Elongin B (ELOB), Gallus gallus

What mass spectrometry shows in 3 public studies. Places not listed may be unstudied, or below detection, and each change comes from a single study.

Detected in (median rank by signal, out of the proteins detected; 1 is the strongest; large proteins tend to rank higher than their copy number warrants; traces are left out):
* brain  rank 560 of 6300 (1 study)
* DT40 cells  rank 770 of 4100 (1 study)
* liver  rank 1000 of 5300 (1 study)

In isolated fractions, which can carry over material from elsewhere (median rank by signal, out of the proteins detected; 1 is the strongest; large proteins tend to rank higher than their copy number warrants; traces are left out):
* DT40 cells, chromatin  rank 1200 of 4200 (1 study)